2'-O-Methyluridine

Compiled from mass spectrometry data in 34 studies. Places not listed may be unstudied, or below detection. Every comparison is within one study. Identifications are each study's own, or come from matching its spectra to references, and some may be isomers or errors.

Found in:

  blood plasma (Homo sapiens)  9 studies
  blood serum (Homo sapiens)  6 studies
  urine (Homo sapiens)  4 studies
  blood plasma (Mus musculus)  3 studies
  blood serum (Mus musculus)  3 studies
  cecal contents (Mus musculus)  2 studies
  MDCK cells (Canis lupus familiaris)  1 study
  blood serum (Homo sapiens with Plasmodium falciparum)  1 study
  feces (Homo sapiens)  1 study
  intestinal lumen (Homo sapiens)  1 study
  stool (Homo sapiens)  1 study
  cultured cells (Methanococcus maripaludis)  1 study
  feces (Mus musculus)  1 study
  blood plasma (Mus musculus with Plasmodium chabaudi)  1 study
  cecum (Mus musculus with Escherichia coli)  1 study
  cecum (Mus musculus)  1 study
  cecal contents (Mus musculus with Eggerthella lenta)  1 study
  large intestine contents (Mus musculus)  1 study
  large intestine contents (Mus musculus with Eggerthella lenta)  1 study
  small intestine contents (Mus musculus)  1 study
  small intestine contents (Mus musculus with Eggerthella lenta)  1 study
  heart (Mus musculus)  1 study
  colon contents (Mus musculus)  1 study
  colon mucosa (Mus musculus)  1 study
  stomach contents (Mus musculus)  1 study
  proximal small intestine contents (Mus musculus)  1 study
  mid small intestine contents (Mus musculus)  1 study
  distal small intestine contents (Mus musculus)  1 study
  leaf (Oryza sativa)  1 study
  rumen fluid (Ovis aries)  1 study
  right ventricle (Rattus norvegicus)  1 study
  blood plasma (Rattus norvegicus)  1 study
  edible part (Solanum lycopersicum)  1 study
  cultured cells (Thermococcus kodakarensis)  1 study
  cultured cells (Thermococcus sp. AM4)  1 study
  edible part (Zea mays)  1 study

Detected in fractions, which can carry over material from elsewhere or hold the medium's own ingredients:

  cultured cells, mRNA-enriched RNA (Thermococcus sp. AM4)  1 study

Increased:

  luminal contents of the cecum of C57BL/6 mice; amoxicillin vs vehicle: 24x (n=6)
  luminal contents of the colon of C57BL/6 mice; amoxicillin vs vehicle: 36x (n=5)
  urine of adults with cholelithiasis vs urine of adults; cholelithiasis with Liver-Gallbladder Damp-Heat syndrome vs healthy: 2.1x (n=28)